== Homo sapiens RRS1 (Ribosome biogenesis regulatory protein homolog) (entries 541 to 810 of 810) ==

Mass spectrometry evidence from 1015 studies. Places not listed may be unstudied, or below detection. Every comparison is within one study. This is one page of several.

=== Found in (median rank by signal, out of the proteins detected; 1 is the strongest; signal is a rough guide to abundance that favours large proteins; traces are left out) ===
intermediate monocytes	rank 2400 of 4100 (1 study)
brain microvascular endothelial cells	rank 2800 of 5300 (3 studies, 900 to 3200)
A549-ACE2 cells (Homo sapiens with Severe acute respiratory syndrome-related coronavirus)	rank 2900 of 5700 (1 study)
SiHa cells (Homo sapiens with Human papillomavirus type 16)	rank 2400 of 3900 (1 study)
pelvis	rank 2800 of 5400 (1 study)
memory T cells	rank 2900 of 5500 (1 study)
pancreatic tumor	rank 3500 of 8200 (2 studies, 2700 to 4300)
brain organoids (Homo sapiens with Oropouche virus)	rank 2800 of 5200 (1 study)
bronchial epithelial cells (Homo sapiens with Severe acute respiratory syndrome coronavirus 2)	rank 2800 of 5400 (1 study)
exocrine pancreas parenchyma	rank 3000 of 5900 (1 study)
SaOS-2 cells	rank 2800 of 5400 (2 studies, 1100 to 4600)
iPSC-derived dopaminergic neurons	rank 3600 of 8800 (1 study)
Tig120 fibroblasts	rank 2300 of 3500 (1 study)
trophoblast stem cells	rank 2800 of 5200 (2 studies, 2800 to 2900)
double-positive cells	rank 3000 of 5800 (1 study)
WaGa cells (Homo sapiens with Merkel cell polyomavirus)	rank 2600 of 4200 (1 study)
medulloblastoma	rank 3500 of 7700 (2 studies, 2900 to 4000)
melanoma	rank 3400 of 7400 (2 studies, 1900 to 4900)
lentoid bodies	rank 3700 of 8700 (1 study)
brain	rank 3200 of 6300 (1 study)
neurons	rank 3100 of 5800 (1 study)
MFM223 and MDA-MB-231 cells	rank 3400 of 6900 (1 study)
induced regulatory T cells	rank 2400 of 3500 (1 study)
OECM-1 cells	rank 3300 of 6700 (1 study)
nasal epithelium ALI culture	rank 2700 of 4300 (1 study)
intestinal epithelial cell monolayers	rank 3100 of 5500 (1 study)
differentiated neural progenitor cells	rank 3200 of 5900 (1 study)
tonsil	rank 2900 of 5000 (1 study)
stratum corneum	rank 2500 of 3500 (1 study)
urinary bladder	rank 2800 of 4600 (1 study)
organotypic epidermis	rank 3400 of 6700 (1 study)
pelvis bone marrow	rank 3100 of 5500 (1 study)
nasal epithelium ALI culture (Homo sapiens with Severe acute respiratory syndrome coronavirus 2)	rank 2800 of 4300 (1 study)
bronchial epithelial cells (Homo sapiens with Severe acute respiratory syndrome-related coronavirus)	rank 3100 of 5400 (1 study)
cardiac fibroblasts	rank 2700 of 3900 (1 study)
DKFZ-BT66 cells	rank 3200 of 5700 (1 study)
cardiac organoids	rank 2700 of 3900 (1 study)
monocyte-derived macrophages	rank 3200 of 5700 (4 studies, 930 to 4000)
HFF-1 cells (Homo sapiens with Human betaherpesvirus 5)	rank 3100 of 5100 (1 study)
articular chondrocytes	rank 3700 of 7200 (1 study)
lung microvascular endothelial cells	rank 3000 of 4600 (1 study)
pancreatic stroma	rank 3200 of 5300 (1 study)
iPSC-derived microglia	rank 3700 of 6700 (2 studies, 3600 to 3700)
iPSC-derived retinal pigment epithelium	rank 3900 of 7600 (1 study)
liver	rank 3500 of 6200 (4 studies, 1700 to 4800)
LGG275 astrocytoma cells	rank 3300 of 5300 (1 study)
kidney	rank 3600 of 6400 (1 study)
skeletal muscle	rank 3300 of 5100 (1 study)
cortical organoids	rank 3300 of 4900 (1 study)
cultured adipocytes	rank 3600 of 6000 (1 study)
K029A cells	rank 3800 of 6600 (1 study)
CA1 region of hippocampus	rank 3500 of 5300 (1 study)
kidney tubulointerstitium	rank 4000 of 6800 (1 study)
perirhinal cortex	rank 3400 of 4900 (1 study)
heart left ventricle	rank 4100 of 6800 (2 studies, 3400 to 4800)
jejunal mucosa	rank 4000 of 6400 (1 study)
head and neck squamous cell carcinoma tumor	rank 4800 of 9200 (1 study)
hippocampus	rank 3700 of 5300 (1 study)
adrenal gland	rank 4500 of 6900 (2 studies, 4200 to 4800)
prefrontal cortex	rank 5100 of 8500 (1 study)
placenta barrier model	rank 5000 of 7200 (1 study)

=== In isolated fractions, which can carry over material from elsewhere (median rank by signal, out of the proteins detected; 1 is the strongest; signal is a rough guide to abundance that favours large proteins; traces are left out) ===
HCT116 cells, nucleoli	rank 71 of 970 (1 study)
foreskin fibroblasts, nucleus	rank 210 of 4500 (1 study)
H1299 cells, nuclear inclusions	rank 240 of 3300 (1 study)
U2OS cells, chromatin	rank 260 of 3600 (2 studies, 170 to 350)
HEK293 cells, Sarkosyl-soluble fraction	rank 290 of 3300 (1 study)
HL-60 cells, nucleus	rank 250 of 1900 (1 study)
fibroblasts, nucleus	rank 520 of 6600 (1 study)
HCT116 cells, nucleus	rank 380 of 3500 (3 studies, 160 to 690)
HCT116 cells, membranes	rank 320 of 2400 (1 study)
fibroblasts, nucleus (Homo sapiens with Murine respirovirus)	rank 530 of 6600 (1 study)
HEK293 cells, chromatin	rank 460 of 4500 (1 study)
Huh7 cells, polysomes (Homo sapiens with Poliovirus)	rank 220 of 990 (1 study)
KBM-7 cells, chromatin	rank 390 of 3200 (1 study)
Huh7 cells, polysomes (Homo sapiens with Dengue virus)	rank 210 of 880 (1 study)
naive pluripotent stem cells, chromatin	rank 550 of 5600 (1 study)
Huh7 cells, polysomes (Homo sapiens with Zika virus)	rank 240 of 960 (1 study)
Huh7 cells, polysomes	rank 240 of 990 (1 study)
U2OS cells, nucleus	rank 430 of 3100 (1 study)
Huh7 cells, nucleus	rank 540 of 4200 (1 study)
engineered vascular tissue, ECM-enriched extract (guanidine)	rank 730 of 7800 (1 study)
HAP1 cells, nucleus	rank 460 of 2400 (1 study)
iPSC-derived cardiac fibroblast matrix, decellularized extracellular matrix	rank 740 of 5700 (1 study)
MDA-MB-231 cells, nucleus	rank 700 of 4600 (1 study)
HEK293 cells, nucleoplasm	rank 660 of 3700 (2 studies, 340 to 990)
foreskin fibroblasts, cytoplasm	rank 900 of 5900 (1 study)
pancreatic cancer cell lines, nucleus	rank 640 of 2800 (1 study)
HEK293T cells, extracellular vesicles	rank 780 of 4200 (1 study)
MIA PaCa-2 cells, membranes	rank 580 of 2300 (1 study)
U2OS cells, microtubule-enriched residue	rank 660 of 2800 (1 study)
SU-DHL-5 cells, chromatin	rank 720 of 3400 (1 study)
RPE1 cells, DNA-protein cross-links	rank 620 of 2200 (1 study)
PNT2 cells, membranes	rank 740 of 3000 (1 study)
HEK293T cells, microsomes	rank 1100 of 6400 (1 study)
NCI-H358 tumoroids, extracellular matrix extract	rank 740 of 2500 (1 study)
IMR-90 cells, insoluble fraction	rank 1300 of 7300 (1 study)
RPE1 cells, chromatin	rank 1100 of 4600 (1 study)
rhabdomyosarcoma cells, membranes	rank 1100 of 4500 (1 study)
SK-N-AS cells, plasma membrane	rank 1300 of 4400 (1 study)
NGP cells, plasma membrane	rank 1500 of 5500 (1 study)

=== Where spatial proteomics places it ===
nucleus	U2OS cells, NCI-H1568 cells, NCI-H1975 cells, NCI-H2009 cells, NCI-H727 cells, Flp-In 293 cells, iNeurons, CFBE41o- cells
nucleus, including nucleolus	HCC827 cells, MCF7 cells, NCI-H322 cells, U251 cells

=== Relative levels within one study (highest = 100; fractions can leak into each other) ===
BT-549 cells 100, HCC1937 cells 90, HCC1954 cells 84, SK-BR-3 cells 66, down to HCC70 cells 46
induced pluripotent stem cells 100, neural progenitor cells 45, cortical neurons 15
Kasumi-1 cells 100, OCI-AML2 cells 93, PLB-985 cells 93, SIG-M5 cells 87, down to SET-2 cells 24
A375 cells 100, G-361 cells 77, SK-MEL-3 cells 59, SK-MEL-1 cells 46, down to SH-4 cells 38
KYSE-270 cells 100, SU.86.86 cells 69, TT cells 28, COR-L24 cells 16
2102Ep cells 100, embryonic stem cells 90, foreskin fibroblasts 48
PNT2 cells membranes 100, SK-BR-3 cells membranes 59, Caco-2 cells membranes 25
fractions of trophectoderm stem cells: nanovesicles 100, whole 49
CAL-33 cells 100, HEK293T cells 91, SK-N-AS cells 66, Jurkat cells 46
PLC/PRF/5 cells 100, HLE cells 87, HLF cells 66, HepG2 cells 64, down to SNU-182 cells 21
SW1990 cells 100, PANC-1 cells 80, MIA PaCa-2 cells 74, HPAC cells 70, down to AsPC-1 cells 52
ES-2 cells 100, IGROV1 cells 78, JHOC-5 cells 71, NIH:OVCAR-3 cells 65, down to KURAMOCHI cells 49
fractions of neural stem cells: nucleus 100, whole 31, cytosol 21
K562 cells 100, NOMO-1 cells 44, MOLM-16 cells 27
BT-549 cells 100, MCF10A cells 71, MDA-MB-231 cells 41
fractions of HEK293T cells: microsomes 100, REEP5-positive ER membrane vesicles 34, whole 32

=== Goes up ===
migrasomes purified from human 786-O renal carcinoma cells | ITM2B knockdown vs control | 1.6× (n=3)
primary B cells isolated from human peripheral blood and cultured | EBV infection (2 days) vs uninfected | 1.7× (n=3)
primary B cells isolated from human peripheral blood and cultured | EBV infection (4 days) vs uninfected | 1.6× (n=3)
primary B cells isolated from human peripheral blood and cultured | EBV infection (7 days) vs uninfected | 1.4× (n=3)
human bone marrow-derived mesenchymal stromal cells expanded in culture | adipogenic differentiation (14 days) vs undifferentiated | 2.1× (n=5)
surgically resected breast tissue from patients with triple-negative breast cancer | triple-negative breast tumor vs matched adjacent non-tumor tissue | 1.6× (n=9)
primary normal human bronchial epithelial cells (NHBE) grown in culture | DZNep vs vehicle, SARS-CoV-2 infected | 1.6× (n=6)
human CD4+ T cells isolated from peripheral blood | anti-CD3/CD28 activation (12 h) vs unstimulated | 2.3× (n=3)
colon tissue of patients with metastatic colorectal cancer | primary colorectal carcinoma vs normal adjacent mucosa | 2.5× (n=4)
colon tissue from colorectal cancer patients | colorectal cancer tumor vs adjacent normal tissue | 2.1× (n=45)
human HCT116 colorectal cancer cells | miR-497-5p mimic vs negative control mimic | 1.7× (n=3)
human HEK293T cells | cPDS vs untreated | 1.6× (n=5)
human HMC3 microglial cells | narciclasine (24 h) vs DMSO | 1.9× (n=3)
human HT-29 colorectal adenocarcinoma cells | 25 µM mitragynine (24 h) vs DMSO vehicle | 1.5× (n=5)
human HT-29 colorectal adenocarcinoma cells | 50 µM mitragynine (24 h) vs DMSO vehicle | 2.3× (n=5)
human Huh7 hepatoma cells | MERS-CoV infection (24 h) vs mock | 1.4× (n=3)
polysomes isolated from human Huh7 cells | poliovirus (3 h) vs mock | 3.6× (n=3)
polysomes isolated from human Huh7 cells | poliovirus (4 h) vs mock | 4.2× (n=3)
human Huh7.5 hepatoma cells transduced with lentivirus | Zika virus infection vs mock, in empty-vector control cells | 1.5× (n=4)
human induced pluripotent stem cells 201B7 vs human dermal fibroblasts HDF1388 in culture | iPSC 201B7 vs parental dermal fibroblasts | 2.4× (n=3)
human NGN3-inducible iPSC-derived neurons (NGN3m line) differentiated in culture | day 5 vs day 3 of doxycycline-induced NGN3 differentiation | 1.8× (n=3)
human K029A melanoma cells | chronic BRAF-inhibitor resistant vs parental, both DMSO-treated | 1.4× (n=3)
liver tissue from patients with hepatocellular carcinoma | hepatocellular carcinoma tumor vs adjacent non-tumor tissue | 3.4× (n=124)
laser-microdissected cells from FFPE lymph node tissue of a patient with composite lymphoma | classical Hodgkin lymphoma cells vs small lymphocytic lymphoma cells | 2× (n=4, technical repeats)
IL-2 expanded human MAIT cells isolated from blood and cultured | stimulation (anti-CD3/CD28, IL-12, IL-18, 18 h) vs IL-2 only | 2× (n=4)
human OMM2.5 uveal melanoma cells expressing Cas9 with a doxycycline-inducible CDS2 sgRNA | doxycycline-induced CDS2 knockout vs DMSO vehicle | 1.4× (n=3)
human induced pluripotent stem cell-derived retinal pigment epithelium monolayers | 12 h after enzymatic dissociation vs undissociated monolayer | 1.6× (n=3)
human induced pluripotent stem cell-derived retinal pigment epithelium monolayers | 48 h after enzymatic dissociation vs undissociated monolayer | 1.5× (n=3)
in vitro differentiated human SGBS adipocytes | 10 µM TBBPA vs DMSO (8 days) | 2× (n=4)
full-thickness skin biopsies from leg wounds of healthy older adults | 2 days after wounding vs 1 day after wounding | 1.5× (n=14)
full-thickness skin biopsies from leg wounds of healthy older adults | 7 days after wounding vs 1 day after wounding | 1.5× (n=14)
human THP-1 cells | Semliki Forest virus infection vs mock | 1.7× (n=4)
human UM-Chor1 chordoma cells expressing Cas9 | TBXT-inhibiting DARPin D4 vs control DARPin E3_5, both with non-targeting sgRNA | 1.5× (n=3)
human UM-Chor1 chordoma cells expressing Cas9 | TBXT-inhibiting DARPin D4 vs control DARPin E3_5, both with IGFBP3 knockout | 1.6× (n=3)

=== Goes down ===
human 22Rv1 prostate cancer cells vs human RWPE-1 benign prostate epithelial cells | 22Rv1 prostate cancer cells vs benign RWPE-1 cells, both in MEM | 2× (n=3)
human A375 melanoma cells | A922500 (DGAT1 inhibitor, 72 h) vs untreated | 1.5× (n=3)
human ASC/TERT1 adipose-derived mesenchymal stem cells carrying an empty vector | osteogenic induction for 14 days vs growth medium (day 0), mock control cells | 1.6× (n=3)
chromatin fraction of human BLaER1 cells | 24 h after induction vs uninduced, both DMSO vehicle | 2.2× (n=3)
brain organoids derived from human induced pluripotent stem cells | prototypic OROV BeAn infection vs mock | 2× (n=3)
human Calu-3 cells | SARS-CoV-2 infection (24 h) vs mock | 1.3× (n=3)
human cerebral organoids derived from stem cells | day 25 vs day 0 of differentiation | 1.4× (n=4)
human cerebral organoids derived from stem cells | day 43 vs day 0 of differentiation | 2.3× (n=4)
human cerebral organoids derived from stem cells | day 70 vs day 0 of differentiation | 2.6× (n=4)
human cerebral organoids derived from stem cells | day 120 vs day 0 of differentiation | 2.4× (n=4)
cortical neurons differentiated from human induced pluripotent stem cells vs neural progenitor cells differentiated from human induced pluripotent stem cells | neurons vs neural progenitor cells | 3× (n=6)
10-week cortical organoids differentiated from human induced pluripotent stem cells vs human induced pluripotent stem cells (UCLiOO017-A-1 line) | cortical organoids (IDMA medium) vs undifferentiated iPSCs | 13× (n=3)
cultured human cells | FBL knockdown vs scrambled control, 96 h | 1.4× (n=3)
human neural stem cells differentiated in culture for 14 days vs human neural stem cells in culture | 14 days of differentiation (PBS) vs undifferentiated | 2× (n=3)
embryoid bodies differentiated from human hi12 iPSCs vs human hi12 induced pluripotent stem cells | embryoid bodies vs iPSCs | 1.4× (n=3)
embryoid bodies differentiated from human H9 embryonic stem cells vs human H9 embryonic stem cells | embryoid body differentiation vs undifferentiated stem cells | 1.4× (n=3)
embryoid bodies differentiated from human HS980 embryonic stem cells vs human HS980 embryonic stem cells | embryoid body differentiation vs undifferentiated stem cells | 1.4× (n=3)
urea-soluble insoluble fraction of human HEK293 cells transfected with huntingtin exon 1 constructs | Httex1 72Q-GFP vs GFP alone | 1.9× (n=3)
human HEK293 cells | ATP5F1B knockout vs wild type | 1.6× (n=3)
human HEK293T cells | chronic heat stress 39 °C for 4 days vs 37 °C, Hsp90α knockout | 2× (n=3)
human HEK293T cells | chronic heat stress 39 °C for 4 days vs 37 °C, Hsp90β knockout | 2× (n=3)
CD34-positive hematopoietic stem cells from mobilized peripheral blood of healthy donors, expanded in vitro | 14 days on 2D polystyrene vs day 0 | 1.7× (n=4)
CD34-positive hematopoietic stem cells from mobilized peripheral blood of healthy donors, expanded in vitro | 14 days on 3D PDMS scaffolds vs day 0 | 2.1× (n=4)
human induced pluripotent stem cells undergoing hepatogenic differentiation | day 12 of hepatogenic differentiation vs day 0 undifferentiated | 3.1× (n=4)
human induced pluripotent stem cells undergoing hepatogenic differentiation | day 12 of HC3X differentiation vs day 0 undifferentiated | 6.5× (n=4)
human induced pluripotent stem cells undergoing hepatogenic differentiation | day 20 of HC3X differentiation vs day 0 undifferentiated | 4.7× (n=4)
human hTERT RPE-1 retinal pigment epithelial cells | ionizing radiation-induced senescence vs proliferating cells | 1.5× (n=4)
human Huh7 hepatoma cells | SARS-CoV infection (24 h) vs mock | 1.5× (n=3)
human Huh7 hepatoma cells | SARS-CoV infection (48 h) vs mock | 1.5× (n=3)
human imBMEP-A immortalized bone marrow erythroid progenitor cells | day 7 vs day 0 of differentiation | 1.7× (n=8)
induced hepatocytes differentiated from human iPSCs in culture vs human induced pluripotent stem cells | induced hepatocytes vs iPSCs, both control | 3× (n=5)
human iPSC-derived NGN2-induced glutamatergic neurons | differentiation time point 10 vs time point 1 | 2.7× (n=2)
H9 human embryonic stem cells differentiating into induced neurons by NGN2 induction | day 1 vs day 0 of neuronal differentiation | 1.6× (n=2)
H9 human embryonic stem cells differentiating into induced neurons by NGN2 induction | day 2 vs day 0 of neuronal differentiation | 2.2× (n=2)
H9 human embryonic stem cells differentiating into induced neurons by NGN2 induction | day 4 vs day 0 of neuronal differentiation | 2.2× (n=2)
H9 human embryonic stem cells differentiating into induced neurons by NGN2 induction | day 6 vs day 0 of neuronal differentiation | 2.5× (n=2); this study has 3 more such comparisons
human iPSC-derived cells carrying doxycycline-inducible NGN2, cultured feeder-free | day 7 of neuronal induction vs undifferentiated iPSCs | 2× (n=3)
human iPSC-derived cells carrying doxycycline-inducible NGN2, cultured feeder-free | day 14 of neuronal induction vs undifferentiated iPSCs | 2.9× (n=3)
human iPSC-derived cardiomyocytes | day 60 vs day 5 of maturation, wild type | 5.5× (n=3)
human iPSC-derived cardiomyocytes | day 60 vs day 5 of maturation, cTnC D65A mutant | 4.8× (n=3)
human iPSC-derived endothelial cells vs human induced pluripotent stem cells | iPSC-derived endothelial cells (day 21) vs undifferentiated iPSCs | 2.4× (n=3)
human induced pluripotent stem cells differentiated into keratinocytes in culture | day 17 of differentiation vs day 0 | 3.6× (n=5)
human KOLF2.1J iPSCs differentiated into neurons in culture | day 7 of neuronal differentiation vs undifferentiated iPSCs | 1.8× (n=5)
human KOLF2.1J iPSCs differentiated into neurons in culture | day 10 of neuronal differentiation vs undifferentiated iPSCs | 3× (n=5)
human KOLF2.1J iPSCs differentiated into neurons in culture | day 14 of neuronal differentiation vs undifferentiated iPSCs | 3.8× (n=5)
human KOLF2.1J iPSCs differentiated into neurons in culture | day 21 of neuronal differentiation vs undifferentiated iPSCs | 4.3× (n=5)
human KOLF2.1J iPSCs differentiated into neurons in culture | day 28 of neuronal differentiation vs undifferentiated iPSCs | 3.6× (n=5)
human NGN3-inducible iPSC-derived neurons (NGN3m line) differentiated in culture | day 1 vs day 0 of doxycycline-induced NGN3 differentiation | 1.6× (n=3)
human NGN3-inducible iPSC-derived neurons (NGN3m line) differentiated in culture | day 3 vs day 0 of doxycycline-induced NGN3 differentiation | 2× (n=3)
human Ff-I01 iPSCs differentiated into hepatocyte-like cells in 2D culture | day 21 of differentiation vs day 0 iPSCs | 1.5× (n=3)
human jejunal enteroids derived from adult stem cells | apical-out suspension culture vs Matrigel culture, both in differentiation medium for 6 days | 2.2× (n=4)
fresh-frozen tumour tissue from patients with liver or bile duct cancers | hepatocellular carcinoma vs intrahepatic cholangiocarcinoma on normal liver | 2.2× (n=6)
formalin-fixed paraffin-embedded liver tissue from patients with hepatocellular carcinoma | lymphocyte-rich hepatocellular carcinoma vs adjacent normal tissue | 1.8× (n=13)
human LUHMES cells differentiated towards neurons in culture | day 15 of differentiation vs day 0, wild type | 3.8× (n=3)
human MCF10A cells | TGF-β1 (10 days) vs untreated | 1.6× (n=2)
human MDA-MB-231 breast cancer cells | palbociclib (7 days) vs DMSO, in serum-containing medium | 1.7× (n=2)
human MDA-MB-231 breast cancer cells | palbociclib (7 days) vs DMSO, serum-free medium for the last 24 h | 1.3× (n=3)
human MDA-MB-231 breast cancer cells vs human MCF-10A breast epithelial cells | MDA-MB-231 triple-negative breast cancer cells vs non-tumorigenic MCF-10A cells | 1.7× (n=9)
human NCI-H510 small cell lung cancer cells with doxycycline-inducible ONECUT2 | ONECUT2 induction with doxycycline vs uninduced | 1.6× (n=4)
neural progenitor cells differentiated from human induced pluripotent stem cells vs human induced pluripotent stem cells | neural progenitor cells vs pluripotent stem cells | 1.9× (n=6)
3D neural stem cell spheroids derived from human SBAD2 iPSCs by neural induction vs human SBAD2 induced pluripotent stem cells | day 21 neural stem cells vs day 0 iPSCs | 4× (n=5)
human OVCAR3 ovarian cancer cells | wheldone (1 µM, 24 h) vs DMSO | 1.6× (n=3)
human PaTu-8902 pancreatic cancer cells | 5 uM brequinar (24 h) vs DMSO | 1.6× (n=3)
human PaTu-8902 pancreatic cancer cells | 500 nM brequinar (7 days) vs DMSO | 1.5× (n=3)
human PaTu-8902 pancreatic cancer cells | 5 uM brequinar (7 days) vs DMSO | 3.1× (n=3)
human PaTu-8988T pancreatic cancer cells | 5 uM brequinar (24 h) vs DMSO | 1.8× (n=3)
human PC3 prostate cancer cells vs human RWPE-1 benign prostate epithelial cells | PC3 prostate cancer cells vs benign RWPE-1 cells, both in MEM | 2.4× (n=3)
human ReNcell neural stem cells differentiated into neurons | day 8 vs day 0 of neuronal induction, 2D culture | 1.9× (n=2)
human ReNcell neural stem cells differentiated into neurons | day 18 vs day 0 of neuronal induction, 2D culture | 2.1× (n=2)
human ReNcell neural stem cells differentiated into neurons | day 3 vs day 0 of neuronal induction, 3D culture | 1.7× (n=2)
human ReNcell neural stem cells differentiated into neurons | day 8 vs day 0 of neuronal induction, 3D culture | 2.1× (n=2)
human ReNcell neural stem cells differentiated into neurons | day 18 vs day 0 of neuronal induction, 3D culture | 3× (n=2)
human RPE1 cells arrested in G1 with palbociclib | palbociclib alone (enlarged) vs palbociclib plus Torin1 for 6 days | 1.4× (n=3)
DNA-cross-linked proteins purified (PxP) from human RPE1 cells | 6 h recovery vs no recovery after 1.75 mM formaldehyde, wild type | 4.3× (n=3)
human SEM B-cell acute lymphoblastic leukemia cells carrying an auxin-inducible degron on CTCF | CTCF degradation by IAA (48 h) vs untreated | 1.3× (n=3)
human SH-SY5Y neuroblastoma cells | differentiated vs undifferentiated, wild type | 1.6× (n=3)
human SH-SY5Y neuroblastoma cells | retinoic acid in 10% FBS for 6 days vs undifferentiated | 1.8× (n=3)
human SH-SY5Y neuroblastoma cells | retinoic acid then retinoic acid plus TPA in 10% FBS for 6 days vs undifferentiated | 1.5× (n=3)
human SH-SY5Y neuroblastoma cells | retinoic acid in 3% FBS for 6 days vs undifferentiated | 2× (n=3)
human SH-SY5Y neuroblastoma cells | retinoic acid then retinoic acid plus TPA in 3% FBS for 6 days vs undifferentiated | 1.8× (n=3)
human pluripotent stem cells differentiating into cerebral organoids | 4 days vs 0 min of differentiation | 1.4× (n=4)
human pluripotent stem cells differentiating into cerebral organoids | 8 days vs 0 min of differentiation | 1.5× (n=4)
human SW1222 colorectal cancer cells | hypoxia vs normoxia, both at pH 6.4 | 1.9× (n=3)
human SW620 colorectal cancer cells | oxaliplatin vs untreated, both with OGT knockdown | quantified only in siOGT (n=3)
formalin-fixed paraffin-embedded testis biopsies from men with azoospermia | Sertoli cell only syndrome vs obstructive azoospermia with normal spermatogenesis | 2× (n=9)
human U937 promonocytic cells | DON plus prostratin vs untreated | 1.3× (n=3)
human WI-38 fibroblast cells | aging vs control | 1.6×
human WPMY-1 prostate stromal cells | miR-141 overexpression vs scrambled control | 1.6× (n=3)

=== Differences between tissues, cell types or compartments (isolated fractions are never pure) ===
Homo sapiens | embryonal carcinoma cells vs foreskin fibroblasts | 2.2× higher (n=3)
archival FFPE triple-negative breast cancer tissue, laser-microdissected cellular neighborhoods | immune-enriched vs tumor-enriched cellular neighborhood | 1.5× lower (n=4)
Homo sapiens CD4+ T cells | nucleus vs cytosol, resting cells | 7.9× higher (n=3)
Homo sapiens cultured cells | nucleus vs cytoplasm in mock-infected cells | 210× higher (n=4)
Homo sapiens | embryonic stem cells vs foreskin fibroblasts | 1.9× higher (n=3)
laser-microdissected epithelial cells from human fallopian tube lesions and high-grade serous carcinoma | FOXJ1-positive vs FOXJ1-negative epithelium | 2.1× lower (n=25)
Homo sapiens | foreskin fibroblasts vs HS980 embryonic stem cells | 1.4× lower (n=3)
Homo sapiens foreskin fibroblasts | nuclear vs cytoplasmic fraction, mock-infected | 4.2× higher (n=3)
Homo sapiens | HCT116 vs HCT15 cells, both with BSA vehicle | 1.6× higher (n=6)
Homo sapiens HEK293F cells | nuclear fraction vs cytoplasmic fraction | quantified only in nucleus input (n=4)
human HEK293T cells expressing cleavable epitope-tagged REEP5 | microsomes vs cell lysate | 2.9× higher (n=3)
human HEK293T cells expressing cleavable epitope-tagged SEC61b | microsomes vs cell lysate | 2.7× higher (n=3)
Homo sapiens | hepatic stellate cells vs hepatocytes | 2.6× higher (n=3)
Homo sapiens | HepG2 cells vs PH5CH hepatocytes | 1.6× higher (n=3)
Homo sapiens | HLE cells vs PH5CH hepatocytes | 2.2× higher (n=3)
Homo sapiens | HUVECs vs iPSCs | 2.5× lower (n=3)
human neural stem cells | nucleus vs whole cell input | 2.6× higher (n=4)
human neural stem cells | nucleus vs cytosol | 3.9× higher (n=4)
Homo sapiens | islets vs exocrine tissue, non-pregnant | 1.9× lower (n=6)
Homo sapiens | skull vs pelvis | 1.7× higher (n=15)
Homo sapiens | skull vs vertebra | 1.5× higher (n=15)

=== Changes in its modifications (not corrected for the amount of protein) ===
K253 acetylation (Q15050): human HAP1 cells | HDAC3 knockout with catalytically inactive HDAC3 vs wild type | 1.5× higher (n=3)
K333 acetylation (Q15050): human HAP1 cells | HDAC3 knockout with catalytically inactive HDAC3 vs wild type | 1.5× higher (n=3)
K333 acetylation (Q15050): human JJN3 multiple myeloma cells | KANSL2 knockout vs wild type | 2.1× higher (n=4)
K352 acetylation (Q15050): human JJN3 multiple myeloma cells | KANSL2 knockout vs wild type | 1.8× higher (n=4)
S5 phosphorylation (Q15050): human RPE-1 retinal pigment epithelial cells | DYRK1A(WT)-SFB overexpression vs parental | 1.6× higher (n=4)
S5 phosphorylation (Q15050): human U937 cells (control clones) | TNF (3 h) vs DMSO vehicle | 4× higher (n=7)
T56 phosphorylation (Q15050): human RPE-1 retinal pigment epithelial cells | DYRK1A(WT)-SFB overexpression vs parental | 31× higher (n=4)
T56 phosphorylation (Q15050): human RPE-1 retinal pigment epithelial cells | kinase-dead DYRK1A(K188R)-SFB vs wild-type DYRK1A-SFB overexpression | 35× lower (n=4)